== Sphingomyelins in NRF2-depleted human A549 lung cancer cells rescued with a Neh4/5-mutant NRF2 versus a luciferase control ==

A549 lung adenocarcinoma cells carry an inactivating KEAP1 mutation, so the transcription factor NRF2 is constantly active and the cells depend on it. Here doxycycline switches on an shRNA against endogenous NRF2, and the cells carry either a luciferase control or an NRF2 rescue construct whose Neh4 and Neh5 domains are mutated so that it cannot recruit the coactivators CBP/p300. In this study the mutant still supported cell growth but not NRF2-dependent glutathione accumulation, suggesting that NRF2-dependent growth does not require the enhanced glutathione production usually credited to NRF2. Both lines were given 2.5 ng/ml doxycycline for 48 h and their sphingomyelins were measured.

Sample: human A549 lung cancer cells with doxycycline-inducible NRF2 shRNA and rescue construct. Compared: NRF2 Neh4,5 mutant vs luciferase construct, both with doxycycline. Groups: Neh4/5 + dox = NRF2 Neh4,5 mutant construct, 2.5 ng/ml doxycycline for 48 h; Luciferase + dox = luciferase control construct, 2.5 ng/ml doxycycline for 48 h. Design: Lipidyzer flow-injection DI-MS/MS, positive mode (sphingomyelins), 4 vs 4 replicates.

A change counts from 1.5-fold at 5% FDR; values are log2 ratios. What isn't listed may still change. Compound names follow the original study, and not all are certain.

Of 12 compounds compared, none was higher and 2 lower in “Neh4/5 + dox” than in “Luciferase + dox”.

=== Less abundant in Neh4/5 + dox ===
- SM 18:1;O2/26:1: -0.7
- SM 18:1;O2/24:1: -0.6

Two very-long-chain monounsaturated sphingomyelins, with 24:1 and 26:1 N-acyl chains, differ. Both are higher in NRF2-depleted control cells than in cells rescued with the mutant NRF2.